## Dmel\CG5377 (FI07666p), Drosophila melanogaster

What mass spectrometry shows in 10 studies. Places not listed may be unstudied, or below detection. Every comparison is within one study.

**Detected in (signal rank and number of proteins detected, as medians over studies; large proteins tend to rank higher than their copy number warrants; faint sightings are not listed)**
* S2R+ cells: no. 1100 of 4200 (1 study)
* head: no. 1300 of 5300 (3 studies, 1200 to 1900)
* flight muscle: no. 930 of 2200 (1 study)
* larva: no. 1500 of 5100 (2 studies, 1200 to 1700)
* prepupa: no. 2000 of 6900 (1 study)
* testis: no. 3700 of 5700 (1 study)

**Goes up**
* fat body of third instar Drosophila melanogaster larvae; POLγ exonuclease-deficient mtDNA mutator vs tamas wild-type control: 1.8× (n=4)
* dissected guts of adult female Drosophila melanogaster; P. entomophila infection (16 h) vs uninfected: 1.6× (n=5)
* Drosophila melanogaster prepupae; Lsp2 knockdown vs control: 1.7× (n=6)

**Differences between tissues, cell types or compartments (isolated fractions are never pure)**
* Drosophila melanogaster; jump muscle vs flight muscle: 2.4× lower (n=2)